# TAF8 (Transcription initiation factor TFIID subunit 8), Saccharomyces cerevisiae

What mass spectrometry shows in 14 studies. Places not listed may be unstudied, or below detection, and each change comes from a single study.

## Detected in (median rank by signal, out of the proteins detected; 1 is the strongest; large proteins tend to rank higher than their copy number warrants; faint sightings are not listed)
- cultured cells [#2300 of 3900 (10 studies, middle half 1800 to 2700)]

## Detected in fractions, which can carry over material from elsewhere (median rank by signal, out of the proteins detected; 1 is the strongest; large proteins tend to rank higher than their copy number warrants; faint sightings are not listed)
- cultured cells, chromatin [#540 of 4300 (2 studies, 460 to 620)]
- cultured cells, nucleus [#820 of 3400 (1 study)]
- cultured cells, insoluble fraction [#850 of 3300 (1 study)]

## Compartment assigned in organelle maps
- nucleus [yeast cells]

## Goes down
- Zeocin vs untreated, in wild-type cells, in chromatin fraction of alpha-factor G1-arrested Saccharomyces cerevisiae cells: 2.8× (n=3)

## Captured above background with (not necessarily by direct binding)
- Taf2-Flag pull-down vs untagged strain, in anti-FLAG pull-downs from Saccharomyces cerevisiae cells: 1900× (n=3)
- Taf2ΔC1261-Flag pull-down vs untagged strain, in anti-FLAG pull-downs from Saccharomyces cerevisiae cells: 970× (n=3)